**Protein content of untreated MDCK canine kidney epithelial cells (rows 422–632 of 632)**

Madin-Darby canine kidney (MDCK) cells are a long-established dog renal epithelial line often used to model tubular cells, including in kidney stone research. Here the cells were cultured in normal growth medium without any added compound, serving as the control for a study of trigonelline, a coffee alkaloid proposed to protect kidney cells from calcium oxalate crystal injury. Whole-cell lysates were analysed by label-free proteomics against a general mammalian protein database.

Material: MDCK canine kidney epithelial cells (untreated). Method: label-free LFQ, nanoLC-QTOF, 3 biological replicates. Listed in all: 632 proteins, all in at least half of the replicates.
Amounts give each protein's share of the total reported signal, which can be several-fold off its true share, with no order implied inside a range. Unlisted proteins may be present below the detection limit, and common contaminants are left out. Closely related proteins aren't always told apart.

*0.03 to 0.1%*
symbol,name,matched species
ACTBL2,Beta-actin-like protein 2,Homo sapiens
Adss2,Adenylosuccinate synthetase isozyme 2,Bos taurus
ALDH1A1,Aldehyde dehydrogenase 1A1,Bos taurus
ALDH1L1,Cytosolic 10-formyltetrahydrofolate dehydrogenase,Homo sapiens
ALDH7A1,Alpha-aminoadipic semialdehyde dehydrogenase,Homo sapiens
ALDOC,Fructose-bisphosphate aldolase C,Homo sapiens
ANXA11,Annexin A11,Bos taurus
CALM,Calmodulin,Bos taurus
CCAR2,Cell cycle and apoptosis regulator protein 2,Homo sapiens
COPG1,Coatomer subunit gamma-1,Homo sapiens
COX6C,Cytochrome c oxidase subunit 6C,Bos taurus
Csde1,Cold shock domain-containing protein E1,Homo sapiens
Ddx39b,Spliceosome RNA helicase Ddx39b,Bos taurus
DNAJA1,DnaJ homolog subfamily A member 1,Bos taurus
Dpysl3,Dihydropyrimidinase-related protein 3,Mus musculus
EIF3L,Eukaryotic translation initiation factor 3 subunit L,Bos taurus
FKBP10,Peptidyl-prolyl cis-trans isomerase FKBP10,Bos taurus
GART,Trifunctional purine biosynthetic protein adenosine-3,Homo sapiens
Gfpt1,Glutamine--fructose-6-phosphate aminotransferase [isomerizing] 1,Homo sapiens
HDAC2,Histone deacetylase 2,Homo sapiens
HNRNPH3,Heterogeneous nuclear ribonucleoprotein H3,Homo sapiens
Hnrnpm,Heterogeneous nuclear ribonucleoprotein M,Mus musculus
Hspa1l,Heat shock 70 kDa protein 1-like,Homo sapiens
IDH2,"Isocitrate dehydrogenase [NADP], mitochondrial",Bos taurus
JUP,Junction plakoglobin,Bos taurus
MCM5,DNA replication licensing factor MCM5,Homo sapiens
MCM6,DNA replication licensing factor MCM6,Bos taurus
MYL12A/MYL12B,Myosin regulatory light chain 12A,Bos taurus
NCBP1,Nuclear cap-binding protein subunit 1,Homo sapiens
NUTF2,Nuclear transport factor 2,Bos taurus
P4HA2,Prolyl 4-hydroxylase subunit alpha-2,Homo sapiens
Psma4,Proteasome subunit alpha type-4,Bos taurus
Psma7/Psma8,Proteasome subunit alpha type-7,Bos taurus
Psmb3,Proteasome subunit beta type-3,Bos taurus
PSMB5,Proteasome subunit beta type-5,Bos taurus
Psmc4,26S proteasome regulatory subunit 6B,Bos taurus
Psmd11,26S proteasome non-ATPase regulatory subunit 11,Bos taurus
PUF60,Poly(U)-binding-splicing factor PUF60,Bos taurus
Rab10/Rab13,Ras-related protein Rab-10,Canis lupus
Rab5b,Ras-related protein Rab-5B,Homo sapiens
RPL3,Large ribosomal subunit protein uL3,Homo sapiens
RPS29,Small ribosomal subunit protein uS14,Bos taurus
SAE1,SUMO-activating enzyme subunit 1,Bos taurus
Sarnp,SAP domain-containing ribonucleoprotein,Mus musculus
Sec61b,Protein transport protein Sec61 subunit beta,Canis lupus
Septin9,Septin-9,Homo sapiens
Sf3a3,Splicing factor 3A subunit 3,Homo sapiens
Sf3b3,Splicing factor 3B subunit 3,Bos taurus
SLC2A1,"Solute carrier family 2, facilitated glucose transporter member 1",Bos taurus
SNRPF,Small nuclear ribonucleoprotein F,Bos taurus
Snu13,NHP2-like protein 1,Bos taurus
SNX2,Sorting nexin-2,Bos taurus
Sptbn1,"Spectrin beta chain, non-erythrocytic 1",Mus musculus
Tbca,Tubulin-specific chaperone A,Bos taurus
TMED9,Transmembrane emp24 domain-containing protein 9,Bos taurus
TNPO1,Transportin-1,Bos taurus
Tuba4a,Tubulin alpha-4A chain,Bos taurus
U2AF1/U2AF1L4,Splicing factor U2AF 35 kDa subunit,Bos taurus
Ube2i,SUMO-conjugating enzyme UBC9,Homo sapiens
USP5,Ubiquitin carboxyl-terminal hydrolase 5,Homo sapiens

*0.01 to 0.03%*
symbol,protein,organism
ACO1,Cytoplasmic aconitate hydratase,Bos taurus
ACSL3,Fatty acid CoA ligase Acsl3,Homo sapiens
Actl6a,Actin-like protein 6A,Homo sapiens
Actr1a,Alpha-centractin,Homo sapiens
Aifm1,"Apoptosis-inducing factor 1, mitochondrial",Homo sapiens
Aimp1,Aminoacyl tRNA synthase complex-interacting multifunctional protein 1,Cricetulus griseus
Anp32e,Acidic leucine-rich nuclear phosphoprotein 32 family member E,Homo sapiens
ANXA13,Annexin A13,Canis lupus
ANXA7,Annexin A7,Bos taurus
Ap2b1,AP-2 complex subunit beta,Bos taurus
Apex1,DNA repair nuclease/redox regulator APEX1,Bos taurus
Arpc1b,Actin-related protein 2/3 complex subunit 1B,Bos taurus
ASNS,Asparagine synthetase [glutamine-hydrolyzing],Bos taurus
Atp2a2,Sarcoplasmic/endoplasmic reticulum calcium ATPase 2,Homo sapiens
ATP5F1C,"ATP synthase F(1) complex subunit gamma, mitochondrial",Bos taurus
Atp6v1a,V-type proton ATPase catalytic subunit A,Bos taurus
Bub3,Mitotic checkpoint protein BUB3,Bos taurus
CAD,Multifunctional protein CAD,Homo sapiens
CAND1,Cullin-associated NEDD8-dissociated protein 1,Bos taurus
CAPZA2,F-actin-capping protein subunit alpha-2,Canis lupus
CDK1,Cyclin-dependent kinase 1,Bos taurus
CHCHD3,MICOS complex subunit MIC19,Bos taurus
CNDP2,Cytosolic non-specific dipeptidase,Bos taurus
COPB1,Coatomer subunit beta,Bos taurus
Copz1,Coatomer subunit zeta-1,Bos taurus
Cs,"Citrate synthase, mitochondrial",Bos taurus
CSRP1,Cysteine and glycine-rich protein 1,Bos taurus
CTH,Cystathionine gamma-lyase,Homo sapiens
CTNNB1,Catenin beta-1,Bos taurus
DBNL,Drebrin-like protein,Bos taurus
Ddx1,ATP-dependent RNA helicase DDX1,Bos taurus
DDX21,Nucleolar RNA helicase 2,Homo sapiens
DEK,Protein DEK,Homo sapiens
DHX9,ATP-dependent RNA helicase A,Homo sapiens
DRG1,Developmentally-regulated GTP-binding protein 1,Bos taurus
Edf1,Endothelial differentiation-related factor 1,Bos taurus
EIF3B,Eukaryotic translation initiation factor 3 subunit B,Bos taurus
EIF3F,Eukaryotic translation initiation factor 3 subunit F,Homo sapiens
Eif3h,Eukaryotic translation initiation factor 3 subunit H,Homo sapiens
EIF3K,Eukaryotic translation initiation factor 3 subunit K,Bos taurus
EIF4E,Eukaryotic translation initiation factor 4E,Bos taurus
EIF4G2,Eukaryotic translation initiation factor 4 gamma 2,Bos taurus
Eif4h,Eukaryotic translation initiation factor 4H,Homo sapiens
Eif5b,Eukaryotic translation initiation factor 5B,Mus musculus
ERLIN2,Erlin-2,Bos taurus
Etf1,Eukaryotic peptide chain release factor subunit 1,Bos taurus
ETFB,Electron transfer flavoprotein subunit beta,Bos taurus
Ezr,Ezrin,Mus musculus
FAM3C,Protein FAM3C,Bos taurus
Farsb,Phenylalanine--tRNA ligase beta subunit,Homo sapiens
FH,"Fumarate hydratase, mitochondrial",Homo sapiens
FKBP11,Peptidyl-prolyl cis-trans isomerase FKBP11,Bos taurus
FTL,Ferritin light chain,Canis lupus
Gdi1,Rab GDP dissociation inhibitor alpha,Bos taurus
GNPDA1,Glucosamine-6-phosphate deaminase 1,Bos taurus
GPI,Glucose-6-phosphate isomerase,Homo sapiens
GPI,Glucose-6-phosphate isomerase,Bos taurus
Hadhb,"Trifunctional enzyme subunit beta, mitochondrial",Bos taurus
HARS1,"Histidine--tRNA ligase, cytoplasmic",Bos taurus
HAT1,Histone acetyltransferase type B catalytic subunit,Homo sapiens
HK2,Hexokinase-2,Homo sapiens
Hnrnpdl,Heterogeneous nuclear ribonucleoprotein D-like,Homo sapiens
HNRNPH2,Heterogeneous nuclear ribonucleoprotein H2,Bos taurus
Hsd17b12,Very-long-chain 3-oxoacyl-CoA reductase,Homo sapiens
JPT2,Jupiter microtubule associated homolog 2,Homo sapiens
Kif5b/Kif5c/Kif5a,Kinesin-1 heavy chain,Homo sapiens
KRT8,"Keratin, type II cytoskeletal 8",Bos taurus
LMNB1,Lamin-B1,Homo sapiens
LONP1,"Lon protease homolog, mitochondrial",Bos taurus
LRPPRC,"Leucine-rich PPR motif-containing protein, mitochondrial",Homo sapiens
Lrpprc,"Leucine-rich PPR motif-containing protein, mitochondrial",Mus musculus
LSM5,U6 snRNA-associated Sm-like protein LSm5,Bos taurus
LTA4H,Leukotriene A-4 hydrolase,Bos taurus
Macroh2a1,Core histone macro-H2A.1,Homo sapiens
MAGOHB/MAGOH,Protein mago nashi homolog 2,Bos taurus
MCM2,DNA replication licensing factor MCM2,Homo sapiens
MCM3,DNA replication licensing factor MCM3,Bos taurus
MCU,"Calcium uniporter protein, mitochondrial",Homo sapiens
MIF,Macrophage migration inhibitory factor,Bos taurus
MOB1A/MOB1B,MOB kinase activator 1A,Homo sapiens
MYO6,Unconventional myosin-VI,Bos taurus
NARS1,"Asparagine--tRNA ligase, cytoplasmic",Bos taurus
NDUFA13,NADH dehydrogenase [ubiquinone] 1 alpha subcomplex subunit 13,Bos taurus
NDUFS1,"NADH-ubiquinone oxidoreductase 75 kDa subunit, mitochondrial",Bos taurus
Nmt1,Glycylpeptide N-tetradecanoyltransferase 1,Homo sapiens
NOP2,28S rRNA (cytosine(4447)-C(5))-methyltransferase,Homo sapiens
Npepps,Puromycin-sensitive aminopeptidase,Mus musculus
NPM3,Nucleoplasmin-3,Homo sapiens
Nsfl1c,NSFL1 cofactor p47,Bos taurus
Nucb1,Nucleobindin-1,Bos taurus
P02081,Hemoglobin fetal subunit beta,Bos taurus
PABPC4,Polyadenylate-binding protein 4,Homo sapiens
Pak2/Pak3,Serine/threonine-protein kinase PAK 2,Bos taurus
PARP1,Poly [ADP-ribose] polymerase 1,Gallus gallus
Pck2,"Phosphoenolpyruvate carboxykinase [GTP], mitochondrial",Homo sapiens
PDCD6IP,Programmed cell death 6-interacting protein,Homo sapiens
PDHA1,"Pyruvate dehydrogenase E1 component subunit alpha, somatic form, mitochondrial",Bos taurus
PPIL1,Peptidyl-prolyl cis-trans isomerase-like 1,Bos taurus
PRDX3,"Thioredoxin-dependent peroxide reductase, mitochondrial",Bos taurus
Prpf8,Pre-mRNA-processing-splicing factor 8,Homo sapiens
PSMA1,Proteasome subunit alpha type-1,Bos taurus
Psmc5,26S proteasome regulatory subunit 8,Bos taurus
Psmd12,26S proteasome non-ATPase regulatory subunit 12,Bos taurus
PSMD6,26S proteasome non-ATPase regulatory subunit 6,Bos taurus
Pspc1,Paraspeckle component 1,Bos taurus
Pygb/Pygl,"Glycogen phosphorylase, brain form",Bos taurus
QDPR,Dihydropteridine reductase,Bos taurus
RAB5C,Ras-related protein Rab-5C,Bos taurus
Rae1,mRNA export factor,Bos taurus
Rbm39,RNA-binding protein 39,Homo sapiens
RBM47,RNA-binding protein 47,Homo sapiens
Rbmxl1/Rbmx,"RNA binding motif protein, X-linked-like-1",Homo sapiens
Rdx,Radixin,Bos taurus
RNPEP,Aminopeptidase B,Homo sapiens
RPS23,Small ribosomal subunit protein uS12,Bos taurus
RRBP1,Ribosome-binding protein 1,Homo sapiens
Rrm1,Ribonucleoside-diphosphate reductase large subunit,Homo sapiens
SARS1,"Serine--tRNA ligase, cytoplasmic",Homo sapiens
SDCBP,Syntenin-1,Homo sapiens
SDHA,"Succinate dehydrogenase [ubiquinone] flavoprotein subunit, mitochondrial",Homo sapiens
SDHB,"Succinate dehydrogenase [ubiquinone] iron-sulfur subunit, mitochondrial",Bos taurus
Sf3a1,Splicing factor 3A subunit 1,Bos taurus
Sf3b1,Splicing factor 3B subunit 1,Mus musculus
SF3B2,Splicing factor 3B subunit 2,Homo sapiens
SLC25A13,"Electrogenic aspartate/glutamate antiporter SLC25A13, mitochondrial",Homo sapiens
Smarca5,SWI/SNF-related matrix-associated actin-dependent regulator of chromatin subfamily A member 5,Homo sapiens
SSRP1,FACT complex subunit SSRP1,Homo sapiens
STOML2,"Stomatin-like protein 2, mitochondrial",Bos taurus
STT3A,Dolichyl-diphosphooligosaccharide--protein glycosyltransferase subunit STT3A,Canis lupus
SUCLG2,"Succinate--CoA ligase [GDP-forming] subunit beta, mitochondrial",Bos taurus
Tcea1,Transcription elongation factor A protein 1,Bos taurus
TIMM13,Mitochondrial import inner membrane translocase subunit Tim13,Homo sapiens
Tmod3,Tropomodulin-3,Homo sapiens
TOP1,DNA topoisomerase 1,Homo sapiens
TOP2A,DNA topoisomerase 2-alpha,Homo sapiens
TRAP1,"Heat shock protein 75 kDa, mitochondrial",Bos taurus
TXNDC17,Thioredoxin domain-containing protein 17,Homo sapiens
U2af2,Splicing factor U2AF 65 kDa subunit,Homo sapiens
UBE2V1/UBE2V2,Ubiquitin-conjugating enzyme E2 variant 1,Bos taurus
Ubqln1/Ubqln4/Ubqln2,Ubiquilin-1,Homo sapiens
UCHL5,Ubiquitin carboxyl-terminal hydrolase isozyme L5,Bos taurus
UGDH,UDP-glucose 6-dehydrogenase,Bos taurus
Usp10,Ubiquitin carboxyl-terminal hydrolase 10,Bos taurus
VAMP3/VAMP2,Vesicle-associated membrane protein 3,Bos taurus
VAPA,Vesicle-associated membrane protein-associated protein A,Bos taurus
VARS1,Valine--tRNA ligase,Homo sapiens
VAT1,Synaptic vesicle membrane protein VAT-1 homolog,Homo sapiens
Xpo1,Exportin-1,Homo sapiens
Ybx1,Y-box-binding protein 1,Bos taurus

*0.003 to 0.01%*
gene,description,organism
DDOST,Dolichyl-diphosphooligosaccharide--protein glycosyltransferase 48 kDa subunit,Canis lupus
PRKAR2A,cAMP-dependent protein kinase type II-alpha regulatory subunit,Homo sapiens